== Proteome of brown adipose tissue from wild-type male mice [1-215 of 1722] ==

Interscapular brown adipose tissue was taken from adult wild-type male mice kept at room temperature, lysed in RIPA buffer, and its proteins quantified with isobaric tandem mass tags. Brown fat produces heat by burning fatty acids in its abundant mitochondria, where uncoupling protein 1 (UCP1) lets the proton gradient dissipate as heat instead of driving ATP synthesis. These animals were the wild-type littermate controls in a study of the ubiquitin ligase RNF20, which the authors found restrains thermogenic gene expression in brown fat.

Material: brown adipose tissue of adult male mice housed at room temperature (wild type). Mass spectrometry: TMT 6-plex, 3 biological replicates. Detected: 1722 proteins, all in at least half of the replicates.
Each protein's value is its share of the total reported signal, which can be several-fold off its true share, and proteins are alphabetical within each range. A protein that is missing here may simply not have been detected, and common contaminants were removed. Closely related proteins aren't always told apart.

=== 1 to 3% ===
Aco2 (Aconitate hydratase, mitochondrial); Eno1 (Alpha-enolase); Fasn (Fatty acid synthase); Gpd1 (Glycerol-3-phosphate dehydrogenase [NAD(+)], cytoplasmic); Hadha (Trifunctional enzyme subunit alpha, mitochondrial).

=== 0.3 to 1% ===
Acaa2 (3-ketoacyl-CoA thiolase, mitochondrial); Acaca (Acetyl-CoA carboxylase 1); Acadl (Long-chain specific acyl-CoA dehydrogenase, mitochondrial); Acadm (Medium-chain specific acyl-CoA dehydrogenase, mitochondrial); Acadvl (Very long-chain specific acyl-CoA dehydrogenase, mitochondrial); Acat1 (Acetyl-CoA acetyltransferase, mitochondrial); Acly (ATP-citrate synthase); Acsl1 (Long-chain-fatty-acid--CoA ligase 1); Actg1 (Actin, cytoplasmic 2); Aldh2 (Aldehyde dehydrogenase, mitochondrial); Aldh6a1 (Methylmalonate-semialdehyde/malonate-semialdehyde dehydrogenase [acylating], mitochondrial); Aldoa (Fructose-bisphosphate aldolase A); Anxa2 (Annexin A2); Anxa5 (Annexin A5); Apoa1 (Apolipoprotein A-I).
Ca3 (Carbonic anhydrase 3); Cd36 (Platelet glycoprotein 4); Ces1d (Carboxylesterase 1D); Cpt2 (Carnitine O-palmitoyltransferase 2, mitochondrial); Cs (Citrate synthase, mitochondrial); Decr1 (2,4-dienoyl-CoA reductase [(3E)-enoyl-CoA-producing], mitochondrial); Dlat (Dihydrolipoyllysine-residue acetyltransferase component of pyruvate dehydrogenase complex, mitochondrial); Dld (Dihydrolipoyl dehydrogenase, mitochondrial); Ech1 (Delta(3,5)-Delta(2,4)-dienoyl-CoA isomerase, mitochondrial); Echs1 (Enoyl-CoA hydratase, mitochondrial); Eci1 (Enoyl-CoA delta isomerase 1, mitochondrial); Ehd2 (EH domain-containing protein 2); Etfa (Electron transfer flavoprotein subunit alpha, mitochondrial); Etfb (Electron transfer flavoprotein subunit beta); Etfdh (Electron transfer flavoprotein-ubiquinone oxidoreductase, mitochondrial).
Fabp4 (Fatty acid-binding protein, adipocyte); Fh (Fumarate hydratase, mitochondrial); Gapdh (Glyceraldehyde-3-phosphate dehydrogenase); Gpd2 (Glycerol-3-phosphate dehydrogenase, mitochondrial); Hadh (Hydroxyacyl-coenzyme A dehydrogenase, mitochondrial); Hadhb (Trifunctional enzyme subunit beta, mitochondrial); Hba (Hemoglobin subunit alpha); Hbb-b1/Hbb-b2 (Hemoglobin subunit beta-1); Hibch (3-hydroxyisobutyryl-CoA hydrolase, mitochondrial); Hk2 (Hexokinase-2); Hsp90ab1 (Heat shock protein HSP 90-beta); Hspa8 (Heat shock cognate 71 kDa protein); Hspa9 (Stress-70 protein, mitochondrial); Hspd1 (60 kDa heat shock protein, mitochondrial); Idh3a (Isocitrate dehydrogenase [NAD] subunit alpha, mitochondrial).
Immt (MICOS complex subunit Mic60); Ldha (L-lactate dehydrogenase A chain); Mdh1 (Malate dehydrogenase, cytoplasmic); Mdh2 (Malate dehydrogenase, mitochondrial); Myl11 (Myosin regulatory light chain 11); Ndufs1 (NADH-ubiquinone oxidoreductase 75 kDa subunit, mitochondrial); Ogdh (2-oxoglutarate dehydrogenase complex component E1); Pc (Pyruvate carboxylase, mitochondrial); Pck1 (Phosphoenolpyruvate carboxykinase, cytosolic [GTP]); Pdha1 (Pyruvate dehydrogenase E1 component subunit alpha, somatic form, mitochondrial); Pdhb (Pyruvate dehydrogenase E1 component subunit beta, mitochondrial); Pgk1 (Phosphoglycerate kinase 1); Pkm (Pyruvate kinase PKM); Plin1 (Perilipin-1); Pygl (Glycogen phosphorylase, liver form).
Sdha (Succinate dehydrogenase [ubiquinone] flavoprotein subunit, mitochondrial); Slc25a20 (Mitochondrial carnitine/acylcarnitine carrier protein); Slc25a4 (ADP/ATP translocase 1); Sptan1 (Spectrin alpha chain, non-erythrocytic 1); Sucla2 (Succinate--CoA ligase [ADP-forming] subunit beta, mitochondrial); Taldo1 (Transaldolase); Tkt (Transketolase); Ucp1 (Mitochondrial brown fat uncoupling protein 1); Uqcrc2 (Cytochrome b-c1 complex subunit 2, mitochondrial); Vim (Vimentin); Ywhag (14-3-3 protein gamma).

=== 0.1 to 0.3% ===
Acacb (Acetyl-CoA carboxylase 2); Acads (Short-chain specific acyl-CoA dehydrogenase, mitochondrial); Agpat2 (1-acyl-sn-glycerol-3-phosphate acyltransferase beta); Ahsg (Alpha-2-HS-glycoprotein); Aifm1 (Apoptosis-inducing factor 1, mitochondrial); Ak2 (Adenylate kinase 2, mitochondrial); Ak3 (GTP:AMP phosphotransferase AK3, mitochondrial); Aldh4a1 (Delta-1-pyrroline-5-carboxylate dehydrogenase, mitochondrial); Anxa6 (Annexin A6); Aoc3 (Amine oxidase [copper-containing] 3); Apmap (Adipocyte plasma membrane-associated protein); Atp5f1a (ATP synthase F(1) complex subunit alpha, mitochondrial); Atp5f1b (ATP synthase F(1) complex catalytic subunit beta, mitochondrial); Bcap31 (B-cell receptor-associated protein 31); C3 (Complement C3); Calm3/Calm2/Calm1 (Calmodulin-3); Calr (Calreticulin); Casq1 (Calsequestrin-1); Cat (Catalase); Cav1 (Caveolin-1).
Cavin1 (Caveolae-associated protein 1); Cavin2 (Caveolae-associated protein 2); Cltc (Clathrin heavy chain 1); Clybl (Citramalyl-CoA lyase, mitochondrial); Coq8a (Atypical kinase COQ8A, mitochondrial); Cox4i1 (Cytochrome c oxidase subunit 4 isoform 1, mitochondrial); Cox6b1 (Cytochrome c oxidase subunit 6B1); Cox6c (Cytochrome c oxidase subunit 6C); Cpt1b (Carnitine O-palmitoyltransferase 1, muscle isoform); Crat (Carnitine O-acetyltransferase); Ctsb (Cathepsin B); Ctsd (Cathepsin D); Cycs (Cytochrome c, somatic); Dbi (Acyl-CoA-binding protein); Dbt (Lipoamide acyltransferase component of branched-chain alpha-keto acid dehydrogenase complex, mitochondrial); Dcn (Decorin); Dlst (Dihydrolipoyllysine-residue succinyltransferase component of 2-oxoglutarate dehydrogenase complex, mitochondrial); Eef1a1 (Elongation factor 1-alpha 1); Eef2 (Elongation factor 2); Eno3 (Beta-enolase).
Ephx2 (Bifunctional epoxide hydrolase 2); Fabp3 (Fatty acid-binding protein, heart); G6pdx (Glucose-6-phosphate 1-dehydrogenase X); Gatd3 (Glutamine amidotransferase-like class 1 domain-containing protein 3, mitochondrial); Glud1 (Glutamate dehydrogenase 1, mitochondrial); Glul (Glutamine synthetase); Gpi (Glucose-6-phosphate isomerase); Gpx4 (Phospholipid hydroperoxide glutathione peroxidase GPX4); Gstm1 (Glutathione S-transferase Mu 1); H1-0 (Histone H1.0); H1-2 (Histone H1.2); H2bc12/H2bc4/H2bc18/… (Histone H2B type 1-K); H3c2 (Histone H3.2); H4c1 (Histone H4); Hpx (Hemopexin); Hsdl2 (Hydroxysteroid dehydrogenase-like protein 2); Hspa5 (Endoplasmic reticulum chaperone BiP); Hspe1 (10 kDa heat shock protein, mitochondrial); Idh1 (Isocitrate dehydrogenase [NADP] cytoplasmic); Idh2 (Isocitrate dehydrogenase [NADP], mitochondrial).
Ivd (Isovaleryl-CoA dehydrogenase, mitochondrial); Ldhb (L-lactate dehydrogenase B chain); Letm1 (Mitochondrial proton/calcium exchanger protein); Lgals1 (Galectin-1); Lipe (Hormone-sensitive lipase); Lonp1 (Lon protease homolog, mitochondrial); Lrpprc (Leucine-rich PPR motif-containing protein, mitochondrial); Lum (Lumican); Mb (Myoglobin); Mccc1 (Methylcrotonoyl-CoA carboxylase subunit alpha, mitochondrial); Mccc2 (Methylcrotonoyl-CoA carboxylase beta chain, mitochondrial); Me1 (NADP-dependent malic enzyme); Mmut (Methylmalonyl-CoA mutase, mitochondrial); Mtco2 (Cytochrome c oxidase subunit 2); Mug1 (Murinoglobulin-1); Myo1c (Unconventional myosin-Ic); Nampt (Nicotinamide phosphoribosyltransferase); Ndufa10 (NADH dehydrogenase [ubiquinone] 1 alpha subcomplex subunit 10, mitochondrial); Ndufa4 (Cytochrome c oxidase subunit NDUFA4); Ndufa5 (NADH dehydrogenase [ubiquinone] 1 alpha subcomplex subunit 5).
Ndufa7 (NADH dehydrogenase [ubiquinone] 1 alpha subcomplex subunit 7); Ndufab1 (Acyl carrier protein, mitochondrial); Ndufb5 (NADH dehydrogenase [ubiquinone] 1 beta subcomplex subunit 5, mitochondrial); Ndufs2 (NADH dehydrogenase [ubiquinone] iron-sulfur protein 2, mitochondrial); Ndufs7 (NADH dehydrogenase [ubiquinone] iron-sulfur protein 7, mitochondrial); Ndufv1 (NADH dehydrogenase [ubiquinone] flavoprotein 1, mitochondrial); Nme1 (Nucleoside diphosphate kinase A); Opa1 (Dynamin-like GTPase OPA1, mitochondrial); Pcca (Propionyl-CoA carboxylase alpha chain, mitochondrial); Pccb (Propionyl-CoA carboxylase beta chain, mitochondrial); Pdia3 (Protein disulfide-isomerase A3); Pgam1 (Phosphoglycerate mutase 1); Pgam2 (Phosphoglycerate mutase 2); Pgd (6-phosphogluconate dehydrogenase, decarboxylating); Pgm1 (Phosphoglucomutase-1); Plin4 (Perilipin-4); Por (NADPH--cytochrome P450 reductase); Ppia (Peptidyl-prolyl cis-trans isomerase A); Prdx1 (Peroxiredoxin-1); Prdx3 (Thioredoxin-dependent peroxide reductase, mitochondrial).
Prdx5 (Peroxiredoxin-5, mitochondrial); Prkar2b (cAMP-dependent protein kinase type II-beta regulatory subunit); Pygm (Glycogen phosphorylase, muscle form); Pzp (Pregnancy zone protein); Q91V76 (Ester hydrolase C11orf54 homolog); Rab1a (Ras-related protein Rab-1A); Rplp0 (Large ribosomal subunit protein uL10); Rps2 (Small ribosomal subunit protein uS5); Rps27a/Uba52/Ubb/… (Ubiquitin-ribosomal protein eS31 fusion protein); Rps3 (Small ribosomal subunit protein uS3); Sdhb (Succinate dehydrogenase [ubiquinone] iron-sulfur subunit, mitochondrial); Serpina1c (Alpha-1-antitrypsin 1-3); Serpina3k (Serine protease inhibitor A3K); Slc25a1 (Tricarboxylate transport protein, mitochondrial); Slc25a3 (Solute carrier family 25 member 3); Slc25a5 (ADP/ATP translocase 2); Sod2 (Superoxide dismutase [Mn], mitochondrial); Sptbn1 (Spectrin beta chain, non-erythrocytic 1); Suclg1 (Succinate--CoA ligase [ADP/GDP-forming] subunit alpha, mitochondrial); Tpi1 (Triosephosphate isomerase).
Tpm1 (Tropomyosin alpha-1 chain); Tpm2 (Tropomyosin beta chain); Tuba4a (Tubulin alpha-4A chain); Tubb4b/Tubb6 (Tubulin beta-4B chain); Tufm (Elongation factor Tu, mitochondrial); Uba1 (Ubiquitin-like modifier-activating enzyme 1); Uqcrb (Cytochrome b-c1 complex subunit 7); Uqcrc1 (Cytochrome b-c1 complex subunit 1, mitochondrial); Uqcrfs1 (Cytochrome b-c1 complex subunit Rieske, mitochondrial); Uqcrq (Cytochrome b-c1 complex subunit 8); Vcl (Vinculin); Vcp (Transitional endoplasmic reticulum ATPase); Vdac1 (Non-selective voltage-gated ion channel VDAC1); Vdac2 (Non-selective voltage-gated ion channel VDAC2); Vps13c (Intermembrane lipid transfer protein VPS13C); Vwa8 (von Willebrand factor A domain-containing protein 8); Ywhae (14-3-3 protein epsilon); Ywhaq (14-3-3 protein theta); Ywhaz (14-3-3 protein zeta/delta).

Mitochondrial fatty acid oxidation and TCA cycle enzymes are prominent near the top of the list (trifunctional enzyme subunits, acyl-CoA dehydrogenases, aconitase, 2-oxoglutarate dehydrogenase), together with UCP1 and both glycerol-3-phosphate dehydrogenases of the glycerophosphate shuttle. Fatty acid synthase, ATP-citrate synthase and acetyl-CoA carboxylase also rank highly, reflecting the strong de novo lipogenesis of brown adipocytes. Albumin and serotransferrin come from blood within this well-vascularized tissue. Skeletal-muscle proteins (SERCA1, muscle creatine kinase) are about as abundant as UCP1, indicating that the dissected tissue includes some adjacent muscle.